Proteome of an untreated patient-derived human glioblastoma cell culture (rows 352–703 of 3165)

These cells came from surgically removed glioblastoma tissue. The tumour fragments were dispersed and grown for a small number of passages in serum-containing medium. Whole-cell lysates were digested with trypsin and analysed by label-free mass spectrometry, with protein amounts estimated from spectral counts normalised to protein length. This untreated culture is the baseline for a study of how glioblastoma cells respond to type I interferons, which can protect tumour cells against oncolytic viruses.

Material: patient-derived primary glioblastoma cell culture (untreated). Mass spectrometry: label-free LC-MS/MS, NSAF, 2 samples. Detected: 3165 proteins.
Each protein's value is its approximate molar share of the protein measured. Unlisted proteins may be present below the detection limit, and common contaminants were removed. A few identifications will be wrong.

RDX [P35241]: 0.057%; NPC2 [P61916]: 0.057%; EEF1B2 [P24534]: 0.057%; YWHAG [P61981]: 0.057%; RPL3 [P39023]: 0.057%; CTNNA1 [P35221]: 0.057%; ARPC4 [P59998]: 0.057%; BSG [P35613]: 0.057%; NDUFS1 [P28331]: 0.057%; ATL3 [Q6DD88]: 0.056%; ACTR3 [P61158]: 0.056%; RPL37A [P61513]: 0.056%; MLEC [Q14165]: 0.056%; ARL8A [Q96BM9]: 0.056%; SEC22B [O75396]: 0.056%; RPL27A [P46776]: 0.056%; CHCHD3 [Q9NX63]: 0.056%; IQGAP1 [P46940]: 0.056%; PSMD13 [Q9UNM6]: 0.056%; ATP5F1D [P30049]: 0.056%; TPD52L2 [O43399]: 0.056%; HSD17B4 [P51659]: 0.056%.
S100A16 [Q96FQ6]: 0.056%; ATP5ME [P56385]: 0.056%; RPS29 [P62273]: 0.055%; SEC11A [P67812]: 0.055%; TMED10 [P49755]: 0.055%; DDX39A [O00148]: 0.055%; ACAA1 [P09110]: 0.055%; ATP5MK [Q96IX5]: 0.055%; EEF1D [P29692]: 0.055%; HNRNPF [P52597]: 0.055%; COX6C [P09669]: 0.055%; THY1 [P04216]: 0.055%; SYNM [O15061]: 0.055%; CYB5R1 [Q9UHQ9]: 0.054%; RBBP4 [Q09028]: 0.054%; RPL32 [P62910]: 0.054%; SSBP1 [Q04837]: 0.054%; LRPPRC [P42704]: 0.054%; RPL18 [Q07020]: 0.054%; RPL35 [P42766]: 0.054%; SND1 [Q7KZF4]: 0.054%; MGST3 [O14880]: 0.054%.
RPS23 [P62266]: 0.054%; NDUFA7 [O95182]: 0.053%; RHOG [P84095]: 0.053%; AK2 [P54819]: 0.053%; NDUFS3 [O75489]: 0.053%; MYOF [Q9NZM1]: 0.053%; RPS21 [P63220]: 0.053%; FKBP10 [Q96AY3]: 0.053%; FABP7 [O15540]: 0.053%; ERP44 [Q9BS26]: 0.053%; PCNA [P12004]: 0.053%; HNRNPR [O43390]: 0.053%; SF3B5 [Q9BWJ5]: 0.052%; BLVRB [P30043]: 0.052%; DDRGK1 [Q96HY6]: 0.052%; MTDH [Q86UE4]: 0.052%; HDGF [P51858]: 0.052%; CCT6A [P40227]: 0.052%; SUCLG1 [P53597]: 0.052%; SRSF1 [Q07955]: 0.052%; HIBADH [P31937]: 0.051%; TMED9 [Q9BVK6]: 0.051%.
CHCHD4 [Q8N4Q1]: 0.051%; SNRPA1 [P09661]: 0.051%; PSMC4 [P43686]: 0.051%; TXNL1 [O43396]: 0.051%; ARL6IP5 [O75915]: 0.051%; RPL36 [Q9Y3U8]: 0.051%; GRPEL1 [Q9HAV7]: 0.051%; RPS14 [P62263]: 0.051%; SLC25A11 [Q02978]: 0.051%; SH3BGRL3 [Q9H299]: 0.051%; FBL [P22087]: 0.05%; OXCT1 [P55809]: 0.05%; HLA-DRA [P01903]: 0.05%; RPS25 [P62851]: 0.05%; MXRA7 [P84157]: 0.05%; H2AZ2 [Q71UI9]: 0.05%; SLIRP [Q9GZT3]: 0.05%; SNRPE [P62304]: 0.049%; CISD1 [Q9NZ45]: 0.049%; MANF [P55145]: 0.049%; SCARB2 [Q14108]: 0.049%; HNRNPA0 [Q13151]: 0.049%.
TMSB4X [P62328]: 0.049%, detected in 1 of 2; GDI1 [P31150]: 0.049%; TOMM70 [O94826]: 0.049%; HSP90AA5P [Q58FG0]: 0.049%; PRPF19 [Q9UMS4]: 0.049%; KPNB1 [Q14974]: 0.049%; NDUFV2 [P19404]: 0.049%; RPS10 [P46783]: 0.048%; MRPL12 [P52815]: 0.048%; TRMT10C [Q7L0Y3]: 0.048%; NDUFS5 [O43920]: 0.048%; SSB [P05455]: 0.048%; CTNND1 [O60716]: 0.048%; PCMT1 [P22061]: 0.048%; THBS1 [P07996]: 0.048%; OGDH [Q02218]: 0.047%; AP2S1 [P53680]: 0.047%; RPS3A [P61247]: 0.047%; ALDH3A1 [P30838]: 0.047%; CTTN [Q14247]: 0.047%; CTSC [P53634]: 0.047%; SNU13 [P55769]: 0.047%.
DLD [P09622]: 0.047%; MRPL13 [Q9BYD1]: 0.047%; SLC35A4 [L0R6Q1]: 0.046%; GATD3 [P0DPI2]: 0.046%; ALDH2 [P05091]: 0.046%; APOO [Q9BUR5]: 0.046%; NDUFA4 [O00483]: 0.046%; TAGLN [Q01995]: 0.046%; COX7A2 [P14406]: 0.046%; MAP1LC3B2 [A6NCE7]: 0.046%; CAVIN1 [Q6NZI2]: 0.046%; EIF2S1 [P05198]: 0.046%; PPP2R1A [P30153]: 0.046%; HMOX1 [P09601]: 0.045%; RPS28 [P62857]: 0.045%; UQCC2 [Q9BRT2]: 0.045%; NDUFA2 [O43678]: 0.045%; CBX5 [P45973]: 0.045%; CBX3 [Q13185]: 0.045%; NDUFA13 [Q9P0J0]: 0.045%; KTN1 [Q86UP2]: 0.045%; ATP6V1E1 [P36543]: 0.045%.
CKB [P12277]: 0.045%; KHSRP [Q92945]: 0.045%; SKP1 [P63208]: 0.045%; AKAP12 [Q02952]: 0.045%; AIMP1 [Q12904]: 0.045%; NENF [Q9UMX5]: 0.045%; SRP14 [P37108]: 0.045%; TMED2 [Q15363]: 0.044%; RBMXL1 [Q96E39]: 0.044%; TXNDC12 [O95881]: 0.044%; HNRNPAB [Q99729]: 0.044%; G6PD [P11413]: 0.044%; LMAN2 [Q12907]: 0.044%; DAD1 [P61803]: 0.044%; RAB21 [Q9UL25]: 0.044%; RPL21 [P46778]: 0.044%; CNPY4 [Q8N129]: 0.044%; ARHGDIA [P52565]: 0.044%; CORO1C [Q9ULV4]: 0.044%; IDH3B [O43837]: 0.044%; TLN1 [Q9Y490]: 0.043%; AP2B1 [P63010]: 0.043%.
NAPA [P54920]: 0.043%; HSPA4 [P34932]: 0.043%; AGK [Q53H12]: 0.043%; ALDH7A1 [P49419]: 0.043%; MRPS6 [P82932]: 0.043%; ATP6V1A [P38606]: 0.043%; CD81 [P60033]: 0.043%; PGD [P52209]: 0.043%; CBX1 [P83916]: 0.043%; SERBP1 [Q8NC51]: 0.043%; COTL1 [Q14019]: 0.043%; TMX3 [Q96JJ7]: 0.043%; STOML2 [Q9UJZ1]: 0.043%; PGAM1 [P18669]: 0.043%; PLS3 [P13797]: 0.043%; OCIAD1 [Q9NX40]: 0.043%; ARF4 [P18085]: 0.043%; RPLP1 [P05386]: 0.043%; MAGOHB [Q96A72]: 0.043%; GPM6A [P51674]: 0.042%; PMPCB [O75439]: 0.042%; RPL13 [P26373]: 0.042%.
SAP18 [O00422]: 0.042%; LMNB2 [Q03252]: 0.042%; NOP58 [Q9Y2X3]: 0.042%; NDUFS2 [O75306]: 0.042%; CAPZA1 [P52907]: 0.042%; ABHD10 [Q9NUJ1]: 0.042%; RUVBL1 [Q9Y265]: 0.042%; ANXA6 [P08133]: 0.042%; GRN [P28799]: 0.042%; PTGES3 [Q15185]: 0.042%; UBA1 [P22314]: 0.042%; LAP3 [P28838]: 0.042%; CNN3 [Q15417]: 0.042%; RALY [Q9UKM9]: 0.042%; ISOC2 [Q96AB3]: 0.042%; S100B [P04271]: 0.042%; ATP2A2 [P16615]: 0.042%; SDHA [P31040]: 0.042%; NT5E [P21589]: 0.042%; ALDH3A2 [P51648]: 0.041%; MAVS [Q7Z434]: 0.041%; HPCAL1 [P37235]: 0.041%.
HSP90AA4P [Q58FG1]: 0.041%; SRPRB [Q9Y5M8]: 0.041%; HLA-A [P04439]: 0.041%; ATP5F1C [P36542]: 0.041%; EMD [P50402]: 0.041%; FHL2 [Q14192]: 0.041%; WDR1 [O75083]: 0.041%; TOMM40 [O96008]: 0.041%; DARS1 [P14868]: 0.041%; RPL38 [P63173]: 0.041%; PSMC6 [P62333]: 0.041%; PSMD2 [Q13200]: 0.041%; CMPK1 [P30085]: 0.041%; RPL23A [P62750]: 0.041%; OCC1 [Q8TAD7]: 0.041%; NAP1L1 [P55209]: 0.041%; LAMTOR2 [Q9Y2Q5]: 0.04%; GPI [P06744]: 0.04%; RPL26L1 [Q9UNX3]: 0.04%; EFTUD2 [Q15029]: 0.04%; EIF4A3 [P38919]: 0.04%; LETM1 [O95202]: 0.04%.
HNRNPD [Q14103]: 0.04%; NDUFAB1 [O14561]: 0.04%; GNS [P15586]: 0.04%; LONP1 [P36776]: 0.04%; TP53I11 [O14683]: 0.04%; PSMC5 [P62195]: 0.04%; EEA1 [Q15075]: 0.04%; TMEM14C [Q9P0S9]: 0.04%; SFXN1 [Q9H9B4]: 0.04%; SRI [P30626]: 0.04%; ACTR2 [P61160]: 0.04%; SDF4 [Q9BRK5]: 0.04%; NDUFA9 [Q16795]: 0.039%; PSMA2 [P25787]: 0.039%; TMT1B [Q6UX53]: 0.039%; SNRNP70 [P08621]: 0.039%; PTRH2 [Q9Y3E5]: 0.039%; RTCB [Q9Y3I0]: 0.039%; ATP2B4 [P23634]: 0.039%; AHNAK [Q09666]: 0.039%; AIFM1 [O95831]: 0.039%; PA2G4 [Q9UQ80]: 0.039%.
PARP1 [P09874]: 0.039%; PDHA1 [P08559]: 0.039%; TPM3 [P06753]: 0.039%; CLIC4 [Q9Y696]: 0.039%; ARL1 [P40616]: 0.039%; RPS24 [P62847]: 0.038%; PSMC1 [P62191]: 0.038%; IVD [P26440]: 0.038%; CSNK2A3 [Q8NEV1]: 0.038%; HNRNPUL2 [Q1KMD3]: 0.038%; NRAS [P01111]: 0.038%; MARCKSL1 [P49006]: 0.038%; PRKDC [P78527]: 0.038%; SF3A1 [Q15459]: 0.038%; HCCS [P53701]: 0.038%; GGH [Q92820]: 0.038%; SUCLG2 [Q96I99]: 0.038%; FUBP1 [Q96AE4]: 0.038%; EIF3I [Q13347]: 0.038%; PABPC1 [P11940]: 0.037%; MESD [Q14696]: 0.037%; TUBB4A [P04350]: 0.037%.
NDUFB10 [O96000]: 0.037%; ITGB1 [P05556]: 0.037%; HNRNPDL [O14979]: 0.037%; CNP [P09543]: 0.037%; CIRBP [Q14011]: 0.037%; ARPC2 [O15144]: 0.037%; ECH1 [Q13011]: 0.037%; SF3B1 [O75533]: 0.037%; RTRAF [Q9Y224]: 0.037%; HNRNPCL2 [B2RXH8]: 0.037%; SURF4 [O15260]: 0.037%; PMPCA [Q10713]: 0.037%; RPL34 [P49207]: 0.037%; NAMPT [P43490]: 0.036%; NUCB2 [P80303]: 0.036%; CAP1 [Q01518]: 0.036%; C19orf25 [Q9UFG5]: 0.036%; CFL2 [Q9Y281]: 0.036%; SRPRA [P08240]: 0.036%; SNRNP200 [O75643]: 0.036%; PSMC2 [P35998]: 0.036%; TXNDC17 [Q9BRA2]: 0.036%.
SH3BGRL [O75368]: 0.036%; RRBP1 [Q9P2E9]: 0.036%; STMN1 [P16949]: 0.036%; TOR1AIP1 [Q5JTV8]: 0.036%; PSMD7 [P51665]: 0.036%; GALNT2 [Q10471]: 0.036%; ERLIN2 [O94905]: 0.036%; NDUFV1 [P49821]: 0.036%; PUF60 [Q9UHX1]: 0.035%; REEP5 [Q00765]: 0.035%; DNAJA1 [P31689]: 0.035%; SPCS2 [Q15005]: 0.035%; PGRMC2 [O15173]: 0.035%; RPS10P5 [Q9NQ39]: 0.035%; TFRC [P02786]: 0.035%; FIS1 [Q9Y3D6]: 0.035%; ACADM [P11310]: 0.035%; ACOT7 [O00154]: 0.035%; DPY30 [Q9C005]: 0.035%; CCAR2 [Q8N163]: 0.035%; LAMP2 [P13473]: 0.035%; MTPN [P58546]: 0.035%.
CYB5A [P00167]: 0.035%; TALDO1 [P37837]: 0.035%; SCAMP1 [O15126]: 0.035%; CTSZ [Q9UBR2]: 0.035%; TPP1 [O14773]: 0.035%; CPT1A [P50416]: 0.035%; COX6A1 [P12074]: 0.035%; PCYOX1 [Q9UHG3]: 0.035%; PDP1 [Q9P0J1]: 0.034%; TUBB3 [Q13509]: 0.034%; PDAP1 [Q13442]: 0.034%; HEXB [P07686]: 0.034%; FAF2 [Q96CS3]: 0.034%; DSTN [P60981]: 0.034%; PPA2 [Q9H2U2]: 0.034%; PTMA [P06454]: 0.034%; ALDOC [P09972]: 0.034%; ACSL3 [O95573]: 0.034%; DHX15 [O43143]: 0.034%; CLIC1 [O00299]: 0.034%; DNAJC5 [Q9H3Z4]: 0.034%; SLC25A12 [O75746]: 0.034%.
UFL1 [O94874]: 0.034%; BCAP29 [Q9UHQ4]: 0.034%; TECR [Q9NZ01]: 0.034%; NDUFA3 [O95167]: 0.034%; RAB6A [P20340]: 0.034%; HSBP1 [O75506]: 0.034%; MRPS34 [P82930]: 0.034%; NSFL1C [Q9UNZ2]: 0.034%; MANBAL [Q9NQG1]: 0.034%; TIMM50 [Q3ZCQ8]: 0.034%; NNT [Q13423]: 0.034%; SAR1B [Q9Y6B6]: 0.033%; PSMD3 [O43242]: 0.033%; NOMO1 [Q15155]: 0.033%; MAP4 [P27816]: 0.033%; U2AF2 [P26368]: 0.033%; ACOT13 [Q9NPJ3]: 0.033%; DPM1 [O60762]: 0.033%; HMGB1P1 [B2RPK0]: 0.033%; MYL12B [O14950]: 0.033%; SF3B3 [Q15393]: 0.033%; STRAP [Q9Y3F4]: 0.033%.